hisF (Imidazole glycerol phosphate synthase subunit HisF), Bordetella pertussis

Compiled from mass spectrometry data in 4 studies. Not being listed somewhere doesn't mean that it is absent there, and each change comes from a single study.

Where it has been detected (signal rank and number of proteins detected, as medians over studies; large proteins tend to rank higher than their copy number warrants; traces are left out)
• cultured cells — rank 400 of 1500 (4 studies, 350 to 760)

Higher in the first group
• hfq deletion vs wild type, both in iron-depleted medium [Bordetella pertussis Tohama I cultured in Steiner-Scholte medium]: quantified only in hfq mutant iron-depleted (n=4)
• iron-depleted vs iron-replete medium, hfq mutant [Bordetella pertussis Tohama I cultured in Steiner-Scholte medium]: quantified only in hfq mutant iron-depleted (n=4)

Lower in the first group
• hfq deletion vs wild type, both in iron-replete medium [Bordetella pertussis Tohama I cultured in Steiner-Scholte medium]: quantified only in WT iron-replete (n=4)
• iron-depleted vs iron-replete medium, wild type [Bordetella pertussis Tohama I cultured in Steiner-Scholte medium]: quantified only in WT iron-replete (n=4)